## Proteins near MAFG in vehicle-treated human HEK293T cells by miniTurbo proximity labelling (rows 1–199 of 599)

MAFG is a small MAF transcription factor that binds DNA as a heterodimer with CNC-family partners such as NRF2, NRF1 and BACH1, or as a repressive homodimer. HEK293T cells stably expressing MAFG fused at either end to the biotin ligase miniTurbo were treated with DMSO vehicle and pulsed with biotin. Biotinylated proteins were captured on streptavidin and compared with a nuclear-localized miniTurbo control.

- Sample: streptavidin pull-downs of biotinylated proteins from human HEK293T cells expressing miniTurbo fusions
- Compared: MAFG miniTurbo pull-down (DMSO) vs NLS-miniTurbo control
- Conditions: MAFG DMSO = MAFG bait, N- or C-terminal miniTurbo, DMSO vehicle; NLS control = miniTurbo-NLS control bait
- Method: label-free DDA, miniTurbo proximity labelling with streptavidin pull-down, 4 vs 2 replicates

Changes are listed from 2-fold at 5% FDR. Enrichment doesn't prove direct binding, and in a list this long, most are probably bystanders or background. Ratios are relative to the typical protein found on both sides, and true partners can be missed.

Of 1745 proteins tested, 599 were enriched.

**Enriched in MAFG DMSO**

| Gene | Protein id | Protein name | Fold change | Replicates agreeing | q |
| --- | --- | --- | --- | --- | --- |
| ZZZ3 | Q8IYH5 | ZZ-type zinc finger-containing protein 3 | 840x | 4/4 | 2e-06 |
| ZNF512B | Q96KM6 | Zinc finger protein 512B | 230x | 4/4 | 2e-05 |
| YEATS2 | Q9ULM3 | YEATS domain-containing protein 2 | 120x | 4/4 | 0.0003 |
| CHD6 | Q8TD26 | Chromodomain-helicase-DNA-binding protein 6 | 120x | 4/4 | 4e-05 |
| LRIF1 | Q5T3J3 | Ligand-dependent nuclear receptor-interacting factor 1 | 81x | 4/4 | 0.0001 |
| NFRKB | Q6P4R8 | Nuclear factor related to kappa-B-binding protein | 73x | 4/4 | 2e-05 |
| ARID3B | Q8IVW6 | AT-rich interactive domain-containing protein 3B | 72x | 4/4 | 2e-05 |
| RAD54L2 | Q9Y4B4 | Helicase ARIP4 | 71x | 4/4 | 2e-05 |
| STAG2 | Q8N3U4 | Cohesin subunit SA-2 | 65x | 4/4 | 3e-05 |
| IRF2BP2 | Q7Z5L9 | Interferon regulatory factor 2-binding protein 2 | 64x | 4/4 | 0.0005 |
| CHD3 | Q12873 | Chromodomain-helicase-DNA-binding protein 3 | 56x | 4/4 | 0.0002 |
| ZNF384 | Q8TF68 | Zinc finger protein 384 | 52x | 4/4 | 2e-05 |
| KMT2D | O14686 | Histone-lysine N-methyltransferase 2D | 51x | 4/4 | 0.003 |
| ZEB2 | O60315 | Zinc finger E-box-binding homeobox 2 | 51x | 4/4 | 9e-05 |
| HIVEP1 | P15822 | Zinc finger protein 40 | 50x | 4/4 | 3e-05 |
| MECOM | Q03112 | Histone-lysine N-methyltransferase MECOM | 49x | 4/4 | 0.0003 |
| EXO1 | Q9UQ84 | Exonuclease 1 | 48x | 4/4 | 0.0001 |
| RFX5 | P48382 | DNA-binding protein RFX5 | 44x | 4/4 | 0.0001 |
| RREB1 | Q92766 | Ras-responsive element-binding protein 1 | 41x | 4/4 | 2e-05 |
| KANSL3 | Q9P2N6 | KAT8 regulatory NSL complex subunit 3 | 41x | 4/4 | 8e-05 |
| CHD7 | Q9P2D1 | Chromodomain-helicase-DNA-binding protein 7 | 41x | 4/4 | 2e-05 |
| ZHX2 | Q9Y6X8 | Zinc fingers and homeoboxes protein 2 | 40x | 4/4 | 0.0001 |
| ZBED4 | O75132 | Zinc finger BED domain-containing protein 4 | 40x | 4/4 | 2e-05 |
| ZFHX4 | Q86UP3 | Zinc finger homeobox protein 4 | 37x | 4/4 | 0.0002 |
| NSD2 | O96028 | Histone-lysine N-methyltransferase NSD2 | 36x | 4/4 | 0.0004 |
| MCMBP | Q9BTE3 | Mini-chromosome maintenance complex-binding protein | 33x | 4/4 | 0.0008 |
| NCOR2 | Q9Y618 | Nuclear receptor corepressor 2 | 33x | 4/4 | 0.0001 |
| RAI1 | Q7Z5J4 | Retinoic acid-induced protein 1 | 31x | 4/4 | 6e-05 |
| MYBL2 | P10244 | Myb-related protein B | 31x | 4/4 | 2e-05 |
| NSD1 | Q96L73 | Histone-lysine N-methyltransferase, H3 lysine-36 specific | 31x | 4/4 | 5e-05 |
| TET1 | Q8NFU7 | Methylcytosine dioxygenase TET1 | 29x | 4/4 | 2e-05 |
| EYA3 | Q99504 | Protein phosphatase EYA3 | 29x | 4/4 | 2e-05 |
| EP300 | Q09472 | Histone acetyltransferase p300 | 28x | 4/4 | 2e-05 |
| GATAD2A | Q86YP4 | Transcriptional repressor p66-alpha | 28x | 4/4 | 0.0004 |
| ASXL2 | Q76L83 | Putative Polycomb group protein ASXL2 | 28x | 4/4 | 4e-05 |
| SIX4 | Q9UIU6 | Homeobox protein SIX4 | 28x | 4/4 | 2e-05 |
| EHMT2 | Q96KQ7 | Histone-lysine N-methyltransferase EHMT2 | 28x | 4/4 | 2e-05 |
| KDM6A | O15550 | Lysine-specific demethylase 6A | 27x | 4/4 | 2e-05 |
| JUN | P05412 | Transcription factor Jun | 25x | 4/4 | 4e-05 |
| LIN54 | Q6MZP7 | Protein lin-54 homolog | 25x | 4/4 | 4e-05 |
| RXRA | P19793 | Retinoic acid receptor RXR-alpha | 24x | 4/4 | 0.0002 |
| PIAS4 | Q8N2W9 | E3 SUMO-protein ligase PIAS4 | 24x | 4/4 | 0.0002 |
| CDCA5 | Q96FF9 | Sororin | 23x | 4/4 | 0.0001 |
| ARHGAP19 | Q14CB8 | Rho GTPase-activating protein 19 | 23x | 4/4 | 0.0007 |
| DACH1 | Q9UI36 | Dachshund homolog 1 | 22x | 4/4 | 2e-05 |
| ZNF148 | Q9UQR1 | Zinc finger protein 148 | 22x | 4/4 | 2e-05 |
| TOP2B | Q02880 | DNA topoisomerase 2-beta | 22x | 4/4 | 0.001 |
| ATAD5 | Q96QE3 | ATPase family AAA domain-containing protein 5 | 21x | 4/4 | 9e-05 |
| PRR12 | Q9ULL5 | Proline-rich protein 12 | 21x | 4/4 | 0.0003 |
| PHF8 | Q9UPP1 | Histone lysine demethylase PHF8 | 21x | 4/4 | 2e-05 |
| BCOR | Q6W2J9 | BCL-6 corepressor | 20x | 4/4 | 0.0001 |
| USP1 | O94782 | Ubiquitin carboxyl-terminal hydrolase 1 | 19x | 4/4 | 0.0005 |
| FBRS | Q9HAH7 | Probable fibrosin-1 | 19x | 4/4 | 7e-05 |
| HSF2 | Q03933 | Heat shock factor protein 2 | 19x | 4/4 | 0.001 |
| EHMT1 | Q9H9B1 | Histone-lysine N-methyltransferase EHMT1 | 18x | 4/4 | 6e-05 |
| QRICH1 | Q2TAL8 | Transcriptional regulator QRICH1 | 18x | 4/4 | 0.0005 |
| TAF6 | P49848 | Transcription initiation factor TFIID subunit 6 | 18x | 4/4 | 0.0001 |
| BPTF | Q12830 | Nucleosome-remodeling factor subunit BPTF | 17x | 4/4 | 6e-05 |
| KIF22 | Q14807 | Kinesin-like protein KIF22 | 17x | 4/4 | 0.0001 |
| NCOA3 | Q9Y6Q9 | Nuclear receptor coactivator 3 | 17x | 4/4 | 0.0002 |
| WDR5 | P61964 | WD repeat-containing protein 5 | 17x | 4/4 | 0.0008 |
| PDS5A | Q29RF7 | Sister chromatid cohesion protein PDS5 homolog A | 17x | 4/4 | 0.0001 |
| POGZ | Q7Z3K3 | Pogo transposable element with ZNF domain | 17x | 4/4 | 8e-05 |
| ATXN1 | P54253 | Ataxin-1 | 17x | 4/4 | 8e-05 |
| CHD8 | Q9HCK8 | Chromodomain-helicase-DNA-binding protein 8 | 16x | 4/4 | 7e-05 |
| POLE | Q07864 | DNA polymerase epsilon catalytic subunit A | 16x | 4/4 | 0.0007 |
| UBTF | P17480 | Nucleolar transcription factor 1 | 16x | 4/4 | 0.0004 |
| BCL9 | O00512 | B-cell CLL/lymphoma 9 protein | 16x | 4/4 | 0.0001 |
| TOPBP1 | Q92547 | DNA topoisomerase 2-binding protein 1 | 16x | 4/4 | 0.0001 |
| SETX | Q7Z333 | Probable helicase senataxin | 15x | 4/4 | 4e-05 |
| MNX1 | P50219 | Motor neuron and pancreas homeobox protein 1 | 15x | 4/4 | 6e-05 |
| MTA1 | Q13330 | Metastasis-associated protein MTA1 | 15x | 4/4 | 0.0009 |
| INTS4 | Q96HW7 | Integrator complex subunit 4 | 14x | 4/4 | 0.003 |
| SCML2 | Q9UQR0 | Sex comb on midleg-like protein 2 | 14x | 4/4 | 0.002 |
| GSE1 | Q14687 | Genetic suppressor element 1 | 14x | 4/4 | 0.03 |
| HOXB9 | P17482 | Homeobox protein Hox-B9 | 14x | 4/4 | 0.0001 |
| UBN2 | Q6ZU65 | Ubinuclein-2 | 14x | 4/4 | 0.0003 |
| NIPBL | Q6KC79 | Nipped-B-like protein | 14x | 4/4 | 0.0001 |
| ARID4B | Q4LE39 | AT-rich interactive domain-containing protein 4B | 14x | 4/4 | 0.007 |
| RNF169 | Q8NCN4 | E3 ubiquitin-protein ligase RNF169 | 14x | 4/4 | 0.0004 |
| BRD4 | O60885 | Bromodomain-containing protein 4 | 13x | 4/4 | 2e-05 |
| E2F8 | A0AVK6 | Transcription factor E2F8 | 13x | 4/4 | 2e-05 |
| TRIM24 | O15164 | Transcription intermediary factor 1-alpha | 13x | 4/4 | 5e-05 |
| EMSY | Q7Z589 | BRCA2-interacting transcriptional repressor EMSY | 13x | 4/4 | 9e-05 |
| ZBTB10 | Q96DT7 | Zinc finger and BTB domain-containing protein 10 | 13x | 4/4 | 0.0003 |
| ZNF281 | Q9Y2X9 | Zinc finger protein 281 | 13x | 4/4 | 2e-05 |
| MSH3 | P20585 | DNA mismatch repair protein Msh3 | 13x | 4/4 | 0.0005 |
| PINX1 | Q96BK5 | PIN2/TERF1-interacting telomerase inhibitor 1 | 13x | 4/4 | 0.0002 |
| BAZ1B | Q9UIG0 | Tyrosine-protein kinase BAZ1B | 12x | 4/4 | 0.0005 |
| BEND3 | Q5T5X7 | BEN domain-containing protein 3 | 12x | 4/4 | 0.0005 |
| SMARCC1 | Q92922 | SWI/SNF complex subunit SMARCC1 | 12x | 4/4 | 0.001 |
| BBX | Q8WY36 | HMG box transcription factor BBX | 12x | 4/4 | 0.0003 |
| PKN3 | Q6P5Z2 | Serine/threonine-protein kinase N3 | 12x | 4/4 | 0.0003 |
| ZNF280D | Q6N043 | Zinc finger protein 280D | 12x | 4/4 | 0.0001 |
| IPO8 | O15397 | Importin-8 | 11x | 4/4 | 0.004 |
| HP1BP3 | Q5SSJ5 | Heterochromatin protein 1-binding protein 3 | 11x | 4/4 | 0.0006 |
| KDM3A | Q9Y4C1 | Lysine-specific demethylase 3A | 11x | 4/4 | 0.0006 |
| CCDC174 | Q6PII3 | Coiled-coil domain-containing protein 174 | 11x | 4/4 | 0.002 |
| ARID1A | O14497 | AT-rich interactive domain-containing protein 1A | 11x | 4/4 | 0.001 |

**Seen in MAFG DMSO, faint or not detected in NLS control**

| Gene | Protein id | Name | Replicates detected |
| --- | --- | --- | --- |
| MAFG | O15525 | Transcription factor MafG | 4/4 |
| BACH1 | O14867 | Transcription regulator protein BACH1 | 4/4 |
| BACH2 | Q9BYV9 | Transcription regulator protein BACH2 | 4/4 |
| SIRT1 | Q96EB6 | NAD-dependent protein deacetylase sirtuin-1 | 4/4 |
| TFAP4 | Q01664 | Transcription factor AP-4 | 4/4 |
| ZBTB34 | Q8NCN2 | Zinc finger and BTB domain-containing protein 34 | 4/4 |
| NFIL3 | Q16649 | Nuclear factor interleukin-3-regulated protein | 4/4 |
| IRF2BP1 | Q8IU81 | Interferon regulatory factor 2-binding protein 1 | 4/4 |
| TLK1 | Q9UKI8 | Serine/threonine-protein kinase tousled-like 1 | 4/4 |
| NSD3 | Q9BZ95 | Histone-lysine N-methyltransferase NSD3 | 4/4 |
| MAFK | O60675 | Transcription factor MafK | 4/4 |
| CASZ1 | Q86V15 | Zinc finger protein castor homolog 1 | 4/4 |
| TRPS1 | Q9UHF7 | Zinc finger transcription factor Trps1 | 4/4 |
| NR2C1 | P13056 | Nuclear receptor subfamily 2 group C member 1 | 4/4 |
| ZNF746 | Q6NUN9 | Zinc finger protein 746 | 4/4 |
| CENPH | Q9H3R5 | Centromere protein H | 4/4 |
| SATB2 | Q9UPW6 | DNA-binding protein SATB2 | 4/4 |
| NFE2L2 | Q16236 | Nuclear factor erythroid 2-related factor 2 | 4/4 |
| PIAS1 | O75925 | E3 SUMO-protein ligase PIAS1 | 4/4 |
| ZFHX3 | Q15911 | Zinc finger homeobox protein 3 | 4/4 |
| ZNF518B | Q9C0D4 | Zinc finger protein 518B | 4/4 |
| CDYL | Q9Y232 | Chromodomain Y-like protein | 4/4 |
| E2F6 | O75461 | Transcription factor E2F6 | 4/4 |
| SOX5 | P35711 | Transcription factor SOX-5 | 4/4 |
| NFE2L1 | Q14494 | Endoplasmic reticulum membrane sensor NFE2L1 | 4/4 |
| PBX2 | P40425 | Pre-B-cell leukemia transcription factor 2 | 4/4 |
| TBX1 | O43435 | T-box transcription factor TBX1 | 4/4 |
| STAG1 | Q8WVM7 | Cohesin subunit SA-1 | 4/4 |
| GATA2 | P23769 | Endothelial transcription factor GATA-2 | 4/4 |
| CBX2 | Q14781 | Chromobox protein homolog 2 | 4/4 |
| NR2C2 | P49116 | Nuclear receptor subfamily 2 group C member 2 | 4/4 |
| ZCCHC12 | Q6PEW1 | Zinc finger CCHC domain-containing protein 12 | 4/4 |
| PHF2 | O75151 | Lysine-specific demethylase PHF2 | 4/4 |
| SOX9 | P48436 | Transcription factor SOX-9 | 4/4 |
| MIDEAS | Q6PJG2 | Mitotic deacetylase-associated SANT domain protein | 4/4 |
| GTF2IRD1 | Q9UHL9 | General transcription factor II-I repeat domain-containing protein 1 | 4/4 |
| CECR2 | Q9BXF3 | Chromatin remodeling regulator CECR2 | 4/4 |
| BCL11A | Q9H165 | BCL11 transcription factor A | 4/4 |
| IRF2BPL | Q9H1B7 | Probable E3 ubiquitin-protein ligase IRF2BPL | 4/4 |
| LIN9 | Q5TKA1 | Protein lin-9 homolog | 4/4 |
| CUX1 | A0A2R8Y852 | Homeobox protein cut-like | 4/4 |
| ZNF362 | Q5T0B9 | Zinc finger protein 362 | 4/4 |
| ZHX1 | Q9UKY1 | Zinc fingers and homeoboxes protein 1 | 4/4 |
| ELF2 | Q15723 | ETS-related transcription factor Elf-2 | 4/4 |
| HOXC9 | P31274 | Homeobox protein Hox-C9 | 4/4 |
| ZSCAN25 | Q6NSZ9 | Zinc finger and SCAN domain-containing protein 25 | 4/4 |
| ARID3A | Q99856 | AT-rich interactive domain-containing protein 3A | 4/4 |
| HOMEZ | Q8IX15 | Homeobox and leucine zipper protein Homez | 4/4 |
| L3MBTL2 | Q969R5 | Lethal(3)malignant brain tumor-like protein 2 | 4/4 |
| ZNF518A | Q6AHZ1 | Zinc finger protein 518A | 4/4 |
| MEF2D | Q14814 | Myocyte-specific enhancer factor 2D | 4/4 |
| LEF1 | Q9UJU2 | Lymphoid enhancer-binding factor 1 | 4/4 |
| LCORL | Q8N3X6 | Ligand-dependent nuclear receptor corepressor-like protein | 4/4 |
| PIAS2 | O75928 | E3 SUMO-protein ligase PIAS2 | 4/4 |
| BAHD1 | Q8TBE0 | Bromo adjacent homology domain-containing 1 protein | 4/4 |
| KLF10 | Q13118 | Krueppel-like factor 10 | 4/4 |
| ELF1 | P32519 | ETS-related transcription factor Elf-1 | 4/4 |
| ADNP2 | Q6IQ32 | Activity-dependent neuroprotector homeobox protein 2 | 4/4 |
| ZBTB40 | Q9NUA8 | Zinc finger and BTB domain-containing protein 40 | 4/4 |
| SOX6 | P35712 | Transcription factor SOX-6 | 4/4 |
| ZBTB11 | O95625 | Zinc finger and BTB domain-containing protein 11 | 4/4 |
| DEAF1 | O75398 | Deformed epidermal autoregulatory factor 1 homolog | 4/4 |
| ATF3 | P18847 | Cyclic AMP-dependent transcription factor ATF-3 | 4/4 |
| ZNF317 | Q96PQ6 | Zinc finger protein 317 | 4/4 |
| ETV3 | P41162 | ETS translocation variant 3 | 4/4 |
| MAFF | Q9ULX9 | Transcription factor MafF | 4/4 |
| HMG20A | Q9NP66 | High mobility group protein 20A | 4/4 |
| MIS18BP1 | Q6P0N0 | Mis18-binding protein 1 | 4/4 |
| ZKSCAN3 | Q9BRR0 | Zinc finger protein with KRAB and SCAN domains 3 | 4/4 |
| SIX5 | Q8N196 | Homeobox protein SIX5 | 4/4 |
| SGO1 | Q5FBB7 | Shugoshin 1 | 4/4 |
| FOXP2 | O15409 | Forkhead box protein P2 | 4/4 |
| RFX7 | Q2KHR2 | DNA-binding protein RFX7 | 4/4 |
| MCM9 | Q9NXL9 | DNA helicase MCM9 | 4/4 |
| ZNF268 | Q14587 | Zinc finger protein 268 | 4/4 |
| PIAS3 | Q9Y6X2 | E3 SUMO-protein ligase PIAS3 | 4/4 |
| CBX4 | O00257 | E3 SUMO-protein ligase CBX4 | 4/4 |
| ALX4 | Q9H161 | Homeobox protein aristaless-like 4 | 4/4 |
| HOXD13 | P35453 | Homeobox protein Hox-D13 | 4/4 |
| NUDCD2 | Q8WVJ2 | NudC domain-containing protein 2 | 4/4 |
| BANP | Q8N9N5 | Protein BANP | 4/4 |
| AUNIP | Q9H7T9 | Aurora kinase A- and ninein-interacting protein | 4/4 |
| FOXM1 | Q08050 | Forkhead box protein M1 | 4/4 |
| HOXA10 | P31260 | Homeobox protein Hox-A10 | 4/4 |
| ERF | P50548 | ETS domain-containing transcription factor ERF | 4/4 |
| RACGAP1 | Q9H0H5 | Rac GTPase-activating protein 1 | 4/4 |
| TLK2 | Q86UE8 | Serine/threonine-protein kinase tousled-like 2 | 4/4 |
| CDCA7L | Q96GN5 | Cell division cycle-associated 7-like protein | 4/4 |
| ARID5B | Q14865 | AT-rich interactive domain-containing protein 5B | 4/4 |
| BAP1 | Q92560 | Ubiquitin carboxyl-terminal hydrolase BAP1 | 4/4 |
| NRF1 | Q16656 | Nuclear respiratory factor 1 | 4/4 |
| ZBED5 | Q49AG3 | Zinc finger BED domain-containing protein 5 | 4/4 |
| MMS22L | Q6ZRQ5 | Protein MMS22-like | 4/4 |
| PNMA8A | Q86V59 | Paraneoplastic antigen-like protein 8A | 4/4 |
| NRIP1 | P48552 | Nuclear receptor-interacting protein 1 | 4/4 |
| NFIX | Q14938 | Nuclear factor 1 X-type | 4/4 |
| RNASEH2B | Q5TBB1 | Ribonuclease H2 subunit B | 4/4 |
| DOT1L | Q8TEK3 | Histone-lysine N-methyltransferase, H3 lysine-79 specific | 4/4 |
| FOXB1 | Q99853 | Forkhead box protein B1 | 4/4 |
| CHD9 | Q3L8U1 | Chromodomain-helicase-DNA-binding protein 9 | 4/4 |

Known MAFG partners are detected only with the bait, including BACH1, BACH2 and MAFK. Many of the other enriched proteins are chromatin regulators and DNA-binding zinc-finger factors, reflecting MAFG's residence on chromatin. Because the control labels nuclear proteins less efficiently, some general nuclear proteins may appear enriched without being specific MAFG neighbours.